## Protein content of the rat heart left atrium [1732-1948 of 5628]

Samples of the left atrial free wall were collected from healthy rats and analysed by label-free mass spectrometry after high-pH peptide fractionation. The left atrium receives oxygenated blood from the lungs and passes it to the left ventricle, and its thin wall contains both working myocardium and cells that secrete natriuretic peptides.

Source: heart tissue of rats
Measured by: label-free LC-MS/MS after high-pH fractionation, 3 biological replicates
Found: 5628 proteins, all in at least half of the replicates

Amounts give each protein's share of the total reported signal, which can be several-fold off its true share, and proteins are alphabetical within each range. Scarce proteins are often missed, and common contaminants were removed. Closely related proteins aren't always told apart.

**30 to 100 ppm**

| Gene name | Description |
| --- | --- |
| "SEPT2" | mitochondrial amidoxime reducing component 2 |
| Acbd3 | acyl-CoA binding domain containing 3 |
| Actl6a | actin-like 6A |
| Ada | Adenosine deaminase |
| Agfg1 | ArfGAP with FG repeats 1 |
| Aimp2 | aminoacyl tRNA synthetase complex-interacting multifunctional protein 2 |
| Aip | aryl-hydrocarbon receptor-interacting protein |
| Akt2 | v-akt murine thymoma viral oncogene homolog 2 |
| Alpl | Alkaline phosphatase, tissue-nonspecific isozyme |
| Alyref | Aly/REF export factor |
| Ankfy1 | ankyrin repeat and FYVE domain containing 1 |
| Ano10 | anoctamin 10 |
| Apobec2 | apolipoprotein B mRNA editing enzyme, catalytic polypeptide-like 2 |
| Apoc1 | apolipoprotein C-I |
| App | amyloid beta (A4) precursor protein |
| Arfgap2 | ADP-ribosylation factor GTPase-activating protein 2 |
| Armc1 | armadillo repeat containing 1 |
| Arpc5 | actin related protein 2/3 complex, subunit 5 |
| Asrgl1 | asparaginase like 1 |
| Atp13a1 | ATPase type 13A1 |
| Atp6v1d | ATPase, H+ transporting, lysosomal V1 subunit D |
| Azgp1 | alpha-2-glycoprotein 1, zinc-binding |
| Bclaf1 | BCL2-associated transcription factor 1 |
| Btf3 | basic transcription factor 3 |
| Ccdc22 | Coiled-coil domain-containing protein 22 |
| Ccdc51 | coiled-coil domain containing 51 |
| Cd1d1 | CD1d1 molecule |
| Cdc42bpb | Serine/threonine-protein kinase MRCK beta |
| Cisd2 | CDGSH iron sulfur domain 2 |
| Clasp1 | cytoplasmic linker associated protein 1 |
| Clta | Clathrin light chain A |
| Cmc1 | COX assembly mitochondrial protein 1 |
| Coasy | CoA synthase |
| Col1a1 | Collagen alpha-1(I) chain |
| Coro1c | coronin, actin binding protein 1C |
| Cox7a2l | cytochrome c oxidase subunit VIIa polypeptide 2 like |
| Cpb2 | Carboxypeptidase B2 |
| Cpox | coproporphyrinogen oxidase |
| Crkl | Crk-like protein |
| Cul2 | cullin 2 |
| Cygb | Cytoglobin |
| Dap3 | death associated protein 3 |
| Dctn4 | Dynactin subunit 4 |
| Dennd4b | DENN/MADD domain containing 4B |
| Dip2c | DIP2 disco-interacting protein 2 homolog C (Drosophila) |
| Dkk3 | dickkopf WNT signaling pathway inhibitor 3 |
| Dnajb11 | DnaJ (Hsp40) homolog, subfamily B, member 11 |
| Drg1 | developmentally regulated GTP binding protein 1 |
| Eif3f | eukaryotic translation initiation factor 3, subunit F |
| ENSRNOG00000042170 | uncharacterized LOC102554700 |
| ENSRNOG00000046546 | Uncharacterized protein |
| ENSRNOG00000050626 | ubiquitin-conjugating enzyme E2N |
| Eps15 | epidermal growth factor receptor pathway substrate 15 |
| Fam114a1 | family with sequence similarity 114, member A1 |
| Fam114a2 | family with sequence similarity 114, member A2 |
| Filip1 | filamin A interacting protein 1 |
| Fsd2 | fibronectin type III and SPRY domain containing 2 |
| Galk1 | galactokinase 1 |
| Gimap4 | GTPase, IMAP family member 4 |
| Gnaq | guanine nucleotide binding protein (G protein), q polypeptide |
| Gphn | gephyrin |
| Grb2 | growth factor receptor bound protein 2 |
| Grcc10 | protein C10-like |
| Gripap1 | GRIP1-associated protein 1 |
| Gstz1 | glutathione S-transferase zeta 1 |
| Gtf3c4 | general transcription factor IIIC, polypeptide 4 |
| Gtpbp1 | GTP-binding protein 1 |
| H1-1 | Histone H1.1 |
| Hbq1b | hemoglobin, theta 1 |
| Hccs | holocytochrome c synthase |
| Hcfc1 | host cell factor C1 |
| Hddc2 | HD domain containing 2 |
| Hdgf | hepatoma-derived growth factor |
| Hip1r | huntingtin interacting protein 1 related |
| Hmbs | hydroxymethylbilane synthase |
| Hmgb2 | High mobility group protein B2 |
| Hmgn5 | high mobility group nucleosome binding domain 5 |
| Hmox2 | Heme oxygenase 2 |
| Hnrnpa3 | heterogeneous nuclear ribonucleoprotein A3 |
| Homer1 | Homer protein homolog 1 |
| Hspb8 | Heat shock protein beta-8 |
| Igfals | insulin-like growth factor binding protein, acid labile subunit |
| Igfbp5 | Insulin-like growth factor-binding protein 5 |
| Inpp1 | inositol polyphosphate-1-phosphatase |
| Isoc2a | similar to isochorismatase domain containing 2 |
| Itga5 | integrin, alpha 5 (fibronectin receptor, alpha polypeptide) |
| Itpr1 | inositol 1,4,5-trisphosphate receptor, type 1 |
| Kcnj5 | G protein-activated inward rectifier potassium channel 4 |
| Kpna2 | karyopherin alpha 2 |
| Lama5 | laminin, alpha 5 |
| Lamtor3 | late endosomal/lysosomal adaptor, MAPK and MTOR activator 3 |
| Lgalsl | lectin, galactoside-binding-like |
| Lipe | lipase, hormone sensitive |
| Lmo7 | LIM domain 7 |
| Loxl1 | lysyl oxidase-like 1 |
| Lrpap1 | Alpha-2-macroglobulin receptor-associated protein |
| Macroh2a1 | Core histone macro-H2A.1 |
| Map1lc3a | Microtubule-associated protein 1 light chain 3 alpha |
| Map2k2 | mitogen activated protein kinase kinase 2 |
| Map2k4 | mitogen activated protein kinase kinase 4 |
| Map3k20 | sterile alpha motif and leucine zipper containing kinase AZK |
| Map7d1 | MAP7 domain containing 1 |
| Mapk14 | mitogen activated protein kinase 14 |
| Mcam | Cell surface glycoprotein MUC18 |
| Mettl7a | methyltransferase like 7A |
| Mical3 | microtubule associated monooxygenase, calponin and LIM domain containing 3 |
| Minos1 | mitochondrial inner membrane organizing system 1 |
| Mrpl1 | mitochondrial ribosomal protein L1 |
| Mrpl37 | Large ribosomal subunit protein mL37 |
| Mrps31 | Small ribosomal subunit protein mS31 |
| Mrps34 | mitochondrial ribosomal protein S34 |
| Mrps35 | mitochondrial ribosomal protein S35 |
| Mrps7 | Small ribosomal subunit protein uS7m |
| Mrps9 | mitochondrial ribosomal protein S9 |
| Msrb3 | methionine sulfoxide reductase B3 |
| Mtch1 | mitochondrial carrier 1 |
| Mtor | mechanistic target of rapamycin (serine/threonine kinase) |
| Myh7 | myosin, heavy chain 7, cardiac muscle, beta |
| Naa38 | LSM8 homolog, U6 small nuclear RNA associated |
| Naga | Alpha-N-acetylgalactosaminidase |
| Naprt | nicotinate phosphoribosyltransferase domain containing 1 |
| Nars | asparaginyl-tRNA synthetase |
| Nbas | neuroblastoma amplified sequence |
| Ncln | nicalin |
| Nenf | Neudesin |
| Niban1 | Protein Niban 1 |
| Niban2 | Protein Niban 2 |
| Nit1 | nitrilase 1 |
| Nqo2 | NAD(P)H dehydrogenase, quinone 2 |
| Nrn1l | enhancer of mRNA decapping 4 |
| Nudt4 | nudix (nucleoside diphosphate linked moiety X)-type motif 4 |
| Nudt8 | nudix (nucleoside diphosphate linked moiety X)-type motif 8 |
| Optn | optineurin |
| Osbpl6 | oxysterol binding protein-like 6 |
| Palmd | palmdelphin |
| Pcm1 | pericentriolar material 1 |
| Pdap1 | 28 kDa heat- and acid-stable phosphoprotein |
| Pde3a | cGMP-inhibited 3',5'-cyclic phosphodiesterase 3A |
| Pdlim4 | PDZ and LIM domain 4 |
| Pfdn5 | prefoldin subunit 5 |
| Pfdn6 | prefoldin subunit 6 |
| Pi4ka | phosphatidylinositol 4-kinase, catalytic, alpha |
| Pkia | protein kinase (cAMP-dependent, catalytic) inhibitor alpha |
| Plcg1 | phospholipase C, gamma 1 |
| Poglut3 | Protein O-glucosyltransferase 3 |
| Ppp1ca | Serine/threonine-protein phosphatase PP1-alpha catalytic subunit |
| Ppp1r13l | protein phosphatase 1, regulatory subunit 13 like |
| Prmt5 | protein arginine methyltransferase 5 |
| Prpsap2 | Phosphoribosyl pyrophosphate synthase-associated protein 2 |
| Psmd9 | proteasome (prosome, macropain) 26S subunit, non-ATPase, 9 |
| Ptpmt1 | protein tyrosine phosphatase, mitochondrial 1 |
| Puf60 | poly-U binding splicing factor 60 |
| Purb | purine rich element binding protein B |
| Pxn | paxillin |
| Rab12 | RAB12, member RAS oncogene family |
| Rab3a | RAB3A, member RAS oncogene family |
| Rab5c | RAB5C, member RAS oncogene family |
| Rabgap1 | RAB GTPase activating protein 1 |
| Rangap1 | RAN GTPase activating protein 1 |
| Rbbp7 | Histone-binding protein RBBP7 |
| Rgs10 | Regulator of G-protein signaling 10 |
| rMCP-1 | mast cell protease 1-like 1 |
| Rnf123 | ring finger protein 123 |
| Sae1 | SUMO-activating enzyme subunit 1 |
| Scn7a | Sodium channel protein type 7 subunit alpha |
| Scrn2 | Secernin-2 |
| Sh3bgrl | SH3 domain binding glutamate-rich protein like |
| Slc25a42 | Mitochondrial coenzyme A transporter SLC25A42 |
| Slc27a1 | solute carrier family 27 (fatty acid transporter), member 1 |
| Slirp | SRA stem-loop interacting RNA binding protein |
| Smc3 | structural maintenance of chromosomes 3 |
| Sncg | synuclein, gamma |
| Snrpa | small nuclear ribonucleoprotein polypeptide A |
| Snx27 | sorting nexin family member 27 |
| Spata5 | spermatogenesis associated 5 |
| Sphkap | SPHK1 interactor, AKAP domain containing |
| Srp68 | signal recognition particle 68 |
| Srrm2 | serine/arginine repetitive matrix 2 |
| Srsf2 | Serine/arginine-rich splicing factor 2 |
| Srsf4 | serine/arginine-rich splicing factor 4 |
| Stom | stomatin |
| Sun2 | Sad1 and UNC84 domain containing 2 |
| Supv3l1 | suppressor of var1, 3-like 1 (S. cerevisiae) |
| Surf1 | uncharacterized LOC100912008 |
| Syn2 | synapsin II |
| Synj2bp | Synaptojanin-2-binding protein |
| Tbcb | tubulin-folding cofactor B-like |
| Tbrg4 | transforming growth factor beta regulator 4 |
| Tecrl | trans-2,3-enoyl-CoA reductase-like |
| Them6 | Protein THEM6 |
| Thumpd1 | THUMP domain containing 1 |
| Timm10 | Mitochondrial import inner membrane translocase subunit Tim10 |
| Tjp2 | tight junction protein 2 |
| Tm9sf2 | Transmembrane 9 superfamily member 2 |
| Tmed4 | transmembrane emp24 protein transport domain containing 4 |
| Tmed7 | Transmembrane emp24 domain-containing protein 7 |
| Tmed9 | transmembrane emp24 protein transport domain containing 9 |
| Tmem109 | transmembrane protein 109 |
| Tmem43 | transmembrane protein 43 |
| Tollip | Toll-interacting protein |
| Tom1l2 | target of myb1-like 2 (chicken) |
| Tomm22 | translocase of outer mitochondrial membrane 22 homolog (yeast) |
| Tpp1 | tripeptidyl peptidase I |
| Trabd | TraB domain containing |
| Trappc8 | trafficking protein particle complex 8 |
| Tubb3 | Tubulin beta-3 chain |
| U2af2 | U2 small nuclear RNA auxiliary factor 2 |
| Uaca | uveal autoantigen with coiled-coil domains and ankyrin repeats |
| Uap1 | UDP-N-acteylglucosamine pyrophosphorylase 1 |
| Uba3 | ubiquitin-like modifier activating enzyme 3 |
| Ube2o | ubiquitin-conjugating enzyme E2O |
| Ufl1 | E3 UFM1-protein ligase 1 |
| Urod | uroporphyrinogen decarboxylase |
| Use1 | unconventional SNARE in the ER 1 homolog (S. cerevisiae) |
| Vcan | versican |
| Xpo7 | exportin 7 |
| Zw10 | zw10 kinetochore protein |